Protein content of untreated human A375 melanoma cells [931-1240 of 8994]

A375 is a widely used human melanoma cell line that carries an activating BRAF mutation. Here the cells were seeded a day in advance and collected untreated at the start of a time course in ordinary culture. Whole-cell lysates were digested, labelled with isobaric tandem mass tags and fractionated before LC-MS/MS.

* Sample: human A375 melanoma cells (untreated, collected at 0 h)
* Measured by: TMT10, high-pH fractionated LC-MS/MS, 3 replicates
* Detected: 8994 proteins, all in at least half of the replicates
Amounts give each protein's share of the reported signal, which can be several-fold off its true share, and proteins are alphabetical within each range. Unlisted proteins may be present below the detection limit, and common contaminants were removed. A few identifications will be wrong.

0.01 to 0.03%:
Symbol	Protein name
ACADM	Medium-chain specific acyl-CoA dehydrogenase, mitochondrial
ACAT1	Acetyl-CoA acetyltransferase, mitochondrial
ACBD3	Golgi resident protein GCP60
ACO2	Aconitate hydratase, mitochondrial
ACTR1A	Alpha-centractin
ACTR3	Actin-related protein 3
ADSS2	Adenylosuccinate synthetase isozyme 2
AGL	Glycogen debranching enzyme
AIFM1	Apoptosis-inducing factor 1, mitochondrial
ALDH16A1	Aldehyde dehydrogenase family 16 member A1
ANKFY1	Rabankyrin-5
ANXA7	Annexin A7
APEX1	DNA repair nuclease/redox regulator APEX1
ARF1	ADP-ribosylation factor 1
ARID1A	AT-rich interactive domain-containing protein 1A
ARMC6	Armadillo repeat-containing protein 6
ASCC3	Activating signal cointegrator 1 complex subunit 3
ASPH	Aspartyl/asparaginyl beta-hydroxylase
ATP5F1C	ATP synthase F(1) complex subunit gamma, mitochondrial
ATP6V1C1	V-type proton ATPase subunit C 1
ATRX	Transcriptional regulator ATRX
BANF1	Barrier-to-autointegration factor
BAZ2B	Bromodomain adjacent to zinc finger domain protein 2B
BIRC6	Dual E2 ubiquitin-conjugating enzyme/E3 ubiquitin-protein ligase BIRC6
BOP1	Ribosome biogenesis protein BOP1
BPNT2	Golgi-resident adenosine 3',5'-bisphosphate 3'-phosphatase
CAB39	Calcium-binding protein 39
CALB2	Calretinin
CAPN1	Calpain-1 catalytic subunit
CAPZA1	F-actin-capping protein subunit alpha-1
CBX3	Chromobox protein homolog 3
CCAR1	Cell division cycle and apoptosis regulator protein 1
CCDC47	PAT complex subunit CCDC47
CCDC86	Coiled-coil domain-containing protein 86
CDC5L	Cell division cycle 5-like protein
CDK11B	Cyclin-dependent kinase 11B
CDK12	Cyclin-dependent kinase 12
CDK6	Cyclin-dependent kinase 6
CHD1	Chromodomain-helicase-DNA-binding protein 1
CHMP4B	Charged multivesicular body protein 4b
CIP2A	Protein CIP2A
CIT	Citron Rho-interacting kinase
CLASP1	CLIP-associating protein 1
CLIC4	Chloride intracellular channel protein 4
CLPB	Mitochondrial disaggregase
CLPX	ATP-dependent clpX-like chaperone, mitochondrial
CNBP	CCHC-type zinc finger nucleic acid binding protein
COPS3	COP9 signalosome complex subunit 3
CORO1B	Coronin-1B
CORO7	Coronin-7
COX4I1	Cytochrome c oxidase subunit 4 isoform 1, mitochondrial
CPD	Carboxypeptidase D
CPSF1	Cleavage and polyadenylation specificity factor subunit 1
CPSF3	Cleavage and polyadenylation specificity factor subunit 3
CRNKL1	Crooked neck-like protein 1
CSK	Tyrosine-protein kinase CSK
CSTF2	Cleavage stimulation factor subunit 2
CT45A3/CT45A1/CT45A7/…	Cancer/testis antigen family 45 member A3
CTNNB1	Catenin beta-1
CTNNBL1	Beta-catenin-like protein 1
CTR9	RNA polymerase-associated protein CTR9 homolog
CUL2	Cullin-2
CYB5R3	NADH-cytochrome b5 reductase 3
CYFIP1	Cytoplasmic FMR1-interacting protein 1
DBN1	Drebrin
DDOST	Dolichyl-diphosphooligosaccharide--protein glycosyltransferase 48 kDa subunit
DDX20	Probable ATP-dependent RNA helicase DDX20
DDX42	ATP-dependent RNA helicase DDX42
DDX56	Probable ATP-dependent RNA helicase DDX56
DEK	Protein DEK
DHX29	ATP-dependent RNA helicase DHX29
DIP2B	Disco-interacting protein 2 homolog B
DLAT	Dihydrolipoyllysine-residue acetyltransferase component of pyruvate dehydrogenase complex, mitochondrial
DNAJC2	DnaJ homolog subfamily C member 2
DPP9	Dipeptidyl peptidase 9
EIF1AX	Eukaryotic translation initiation factor 1A, X-chromosomal
EIF2B1	Translation initiation factor eIF2B subunit alpha
EIF4G3	Eukaryotic translation initiation factor 4 gamma 3
ELAC2	Zinc phosphodiesterase ELAC protein 2
ELMO1	Engulfment and cell motility protein 1
ELOB	Elongin-B
EMG1	Ribosomal RNA small subunit methyltransferase NEP1
EPS15L1	Epidermal growth factor receptor substrate 15-like 1
ERAP1	Endoplasmic reticulum aminopeptidase 1
ERP44	Endoplasmic reticulum resident protein 44
ESF1	ESF1 homolog
EXOSC7	Exosome complex component RRP42
FAM120A	Constitutive coactivator of PPAR-gamma-like protein 1
FANCI	Fanconi anemia group I protein
FAT1	Protocadherin Fat 1
FOXK1	Forkhead box protein K1
FRMD8	FERM domain-containing protein 8
GAPVD1	GTPase-activating protein and VPS9 domain-containing protein 1
GATAD2A	Transcriptional repressor p66-alpha
GBF1	Golgi-specific brefeldin A-resistance guanine nucleotide exchange factor 1
GGCT	Gamma-glutamylcyclotransferase
GIGYF2	GRB10-interacting GYF protein 2
GNAI2	Guanine nucleotide-binding protein G(i) subunit alpha-2
GNL3L	Guanine nucleotide-binding protein-like 3-like protein
GOLGA3	Golgin subfamily A member 3
GOT1	Aspartate aminotransferase, cytoplasmic
GPS1	COP9 signalosome complex subunit 1
GTF2F2	General transcription factor IIF subunit 2
GTF3C4	General transcription factor 3C polypeptide 4
H1-0	Histone H1.0
HADHB	Trifunctional enzyme subunit beta, mitochondrial
HELLS	Lymphoid-specific helicase
HERC2	E3 ubiquitin-protein ligase HERC2
HGS	Hepatocyte growth factor-regulated tyrosine kinase substrate
HMGN1	Non-histone chromosomal protein HMG-14
HNRNPF	Heterogeneous nuclear ribonucleoprotein F
HSPB1	Heat shock protein beta-1
HSPBP1	Hsp70-binding protein 1
HSPE1	10 kDa heat shock protein, mitochondrial
IDE	Insulin-degrading enzyme
IDH3A	Isocitrate dehydrogenase [NAD] subunit alpha, mitochondrial
IGF2BP2	Insulin-like growth factor 2 mRNA-binding protein 2
IGF2BP3	Insulin-like growth factor 2 mRNA-binding protein 3
INTS3	Integrator complex subunit 3
IQSEC2	IQ motif and SEC7 domain-containing protein 2
ITGA6	Integrin alpha-6
ITGAV	Integrin alpha-V
KIF15	Kinesin-like protein KIF15
KIF23	Kinesin-like protein KIF23
KIF2C	Kinesin-like protein KIF2C
KIF3B	Kinesin-like protein KIF3B
KLC2	Kinesin light chain 2
KPNA6	Importin subunit alpha-7
KRI1	Protein KRI1 homolog
KRR1	KRR1 small subunit processome component homolog
LAS1L	Ribosomal biogenesis protein LAS1L
LIG3	DNA ligase 3
LMAN1	Protein ERGIC-53
LMAN2	Vesicular integral-membrane protein VIP36
LRRC47	Leucine-rich repeat-containing protein 47
LRRFIP1	Leucine-rich repeat flightless-interacting protein 1
MAP1B	Microtubule-associated protein 1B
MAPK1	Mitogen-activated protein kinase 1
MARCKS	Myristoylated alanine-rich C-kinase substrate
MCAM	Cell surface glycoprotein MUC18
MCMBP	Mini-chromosome maintenance complex-binding protein
MCTS1	Malignant T-cell-amplified sequence 1
MED15	Mediator of RNA polymerase II transcription subunit 15
MIA3	Transport and Golgi organization protein 1 homolog
MPRIP	Myosin phosphatase Rho-interacting protein
MTHFD1L	Monofunctional C1-tetrahydrofolate synthase, mitochondrial
MTPN	Myotrophin
MYH14	Myosin-14
MYO18A	Unconventional myosin-XVIIIa
MYO1F	Unconventional myosin-If
MYO5A	Unconventional myosin-Va
MYO9B	Unconventional myosin-IXb
NAA10	N-alpha-acetyltransferase 10
NAA50	N-alpha-acetyltransferase 50
NANS	N-acetylneuraminate-9-phosphate synthase
NAPA	Alpha-soluble NSF attachment protein
NCAPG	Condensin complex subunit 3
NCAPH	Condensin complex subunit 2
NNT	NAD(P) transhydrogenase, mitochondrial
NOB1	RNA-binding protein NOB1
NOC2L	Nucleolar complex protein 2 homolog
NOL10	Nucleolar protein 10
NOL11	Nucleolar protein 11
NOM1	Nucleolar MIF4G domain-containing protein 1
NOSIP	Nitric oxide synthase-interacting protein
NRDC	Nardilysin
NUF2	Kinetochore protein Nuf2
NUFIP2	FMR1-interacting protein NUFIP2
NUP107	Nuclear pore complex protein Nup107
NUP133	Nuclear pore complex protein Nup133
NUP160	Nuclear pore complex protein Nup160
NUP188	Nucleoporin NUP188
NUP88	Nuclear pore complex protein Nup88
NXF1	Nuclear RNA export factor 1
OGA	Protein O-GlcNAcase
OGT	UDP-N-acetylglucosamine--peptide N-acetylglucosaminyltransferase 110 kDa subunit
PACSIN2	Protein kinase C and casein kinase substrate in neurons protein 2
PAK2	Serine/threonine-protein kinase PAK 2
PARN	Poly(A)-specific ribonuclease PARN
PBK	Lymphokine-activated killer T-cell-originated protein kinase
PBRM1	Protein polybromo-1
PCM1	Pericentriolar material 1 protein
PCMT1	Protein-L-isoaspartate(D-aspartate) O-methyltransferase
PCNP	PEST proteolytic signal-containing nuclear protein
PDCD5	Programmed cell death protein 5
PDCD6	Programmed cell death protein 6
PDLIM7	PDZ and LIM domain protein 7
PFN2	Profilin-2
PHF3	PHD finger protein 3
PITPNB	Phosphatidylinositol transfer protein beta isoform
PITRM1	Presequence protease, mitochondrial
PLRG1	Pleiotropic regulator 1
PNP	Purine nucleoside phosphorylase
POLA1	DNA polymerase alpha catalytic subunit
POLD1	DNA polymerase delta catalytic subunit
POP1	Ribonucleases P/MRP protein subunit POP1
PPIF	Peptidyl-prolyl cis-trans isomerase F, mitochondrial
PPIH	Peptidyl-prolyl cis-trans isomerase H
PPP2CA	Serine/threonine-protein phosphatase 2A catalytic subunit alpha isoform
PPP5C	Serine/threonine-protein phosphatase 5
PRKCD	Protein kinase C delta type
PRPF3	U4/U6 small nuclear ribonucleoprotein Prp3
PRPF31	U4/U6 small nuclear ribonucleoprotein Prp31
PSMA2	Proteasome subunit alpha type-2
PSMB1	Proteasome subunit beta type-1
PSMB6	Proteasome subunit beta type-6
PSMD4	26S proteasome non-ATPase regulatory subunit 4
PSMD8	26S proteasome non-ATPase regulatory subunit 8
PSPC1	Paraspeckle component 1
PTMA	Prothymosin alpha
PTPN12	Tyrosine-protein phosphatase non-receptor type 12
PTPN23	Tyrosine-protein phosphatase non-receptor type 23
PURA	Transcriptional activator protein Pur-alpha
PUS7	Pseudouridylate synthase 7 homolog
PWP2	Periodic tryptophan protein 2 homolog
PYGL	Glycogen phosphorylase, liver form
RAE1	mRNA export factor RAE1
RALGAPA1	Ral GTPase-activating protein subunit alpha-1
RBM10	RNA-binding protein 10
RBM12	RNA-binding protein 12
RBM22	Pre-mRNA-splicing factor RBM22
RBM25	RNA-binding protein 25
RBM26	RNA-binding protein 26
RBM4	RNA-binding protein 4
RCN1	Reticulocalbin-1
RNPEP	Aminopeptidase B
RO60	RNA-binding protein RO60
RPL30	Large ribosomal subunit protein eL30
RPL36	Large ribosomal subunit protein eL36
RRP1B	Ribosomal RNA processing protein 1 homolog B
RTRAF	RNA transcription, translation and transport factor protein
SAMM50	Sorting and assembly machinery component 50 homolog
SART1	U4/U6.U5 tri-snRNP-associated protein 1
SEC13	Protein SEC13 homolog
SEC23B	Protein transport protein Sec23B
SEC61A1	Protein transport protein Sec61 subunit alpha isoform 1
SEC63	Translocation protein SEC63 homolog
SEPTIN11	Septin-11
SERPINB6	Serpin B6
SF3A2	Splicing factor 3A subunit 2
SF3A3	Splicing factor 3A subunit 3
SLC16A1	Monocarboxylate transporter 1
SLC25A13	Electrogenic aspartate/glutamate antiporter SLC25A13, mitochondrial
SLC25A24	Mitochondrial adenyl nucleotide antiporter SLC25A24
SLC25A5	ADP/ATP translocase 2
SMCHD1	Structural maintenance of chromosomes flexible hinge domain-containing protein 1
SNRPB2	U2 small nuclear ribonucleoprotein B''
SNX5	Sorting nexin-5
SOX10	Transcription factor SOX-10
SPATS2L	SPATS2-like protein
SRP14	Signal recognition particle 14 kDa protein
STAT1	Signal transducer and activator of transcription 1-alpha/beta
STAT3	Signal transducer and activator of transcription 3
STOM	Stomatin
STT3A	Dolichyl-diphosphooligosaccharide--protein glycosyltransferase subunit STT3A
STT3B	Dolichyl-diphosphooligosaccharide--protein glycosyltransferase subunit STT3B
SUGP2	SURP and G-patch domain-containing protein 2
SUPT6H	Transcription elongation factor SPT6
SYAP1	Synapse-associated protein 1
SYNM	Synemin
TBCE	Tubulin-specific chaperone E
TBL3	Transducin beta-like protein 3
TES	Testin
TFAM	Transcription factor A, mitochondrial
THOP1	Thimet oligopeptidase
TJP2	Tight junction protein 2
TM9SF3	Transmembrane 9 superfamily member 3
TMED2	Transmembrane emp24 domain-containing protein 2
TNKS1BP1	182 kDa tankyrase-1-binding protein
TOMM34	Mitochondrial import receptor subunit TOM34
TPD52L2	Tumor protein D54
TPX2	Targeting protein for Xklp2
TRIP12	E3 ubiquitin-protein ligase TRIP12
TTC1	Tetratricopeptide repeat protein 1
TUBB3	Tubulin beta-3 chain
TWF1	Twinfilin-1
TWF2	Twinfilin-2
U2AF1	Splicing factor U2AF 35 kDa subunit
UACA	Uveal autoantigen with coiled-coil domains and ankyrin repeats
UBE2O	(E3-independent) E2 ubiquitin-conjugating enzyme
UBR5	E3 ubiquitin-protein ligase UBR5
UQCRC2	Cytochrome b-c1 complex subunit 2, mitochondrial
UQCRFS1	Cytochrome b-c1 complex subunit Rieske, mitochondrial
USO1	General vesicular transport factor p115
USP10	Ubiquitin carboxyl-terminal hydrolase 10
USP24	Ubiquitin carboxyl-terminal hydrolase 24
UTP25	U3 small nucleolar RNA-associated protein 25 homolog
UTP4	U3 small nucleolar RNA-associated protein 4 homolog
UTRN	Utrophin
VASP	Vasodilator-stimulated phosphoprotein
VBP1	Prefoldin subunit 3
VPS4B	Vacuolar protein sorting-associated protein 4B
VRK1	Serine/threonine-protein kinase VRK1
WARS1	Tryptophan--tRNA ligase, cytoplasmic
WDR11	WD repeat-containing protein 11
WDR43	WD repeat-containing protein 43
WDR75	WD repeat-containing protein 75
WDR82	WD repeat-containing protein 82
XAB2	Pre-mRNA-splicing factor SYF1
XPO7	Exportin-7
XPOT	Exportin-T
YLPM1	YLP motif-containing protein 1
YWHAH	14-3-3 protein eta
YWHAQ	14-3-3 protein theta
ZC3H18	Zinc finger CCCH domain-containing protein 18
ZC3HAV1	Zinc finger CCCH-type antiviral protein 1
ZMYND8	MYND-type zinc finger-containing chromatin reader ZMYND8
ZNF207	BUB3-interacting and GLEBS motif-containing protein ZNF207
ZNF622	Cytoplasmic 60S subunit biogenesis factor ZNF622
ZYX	Zyxin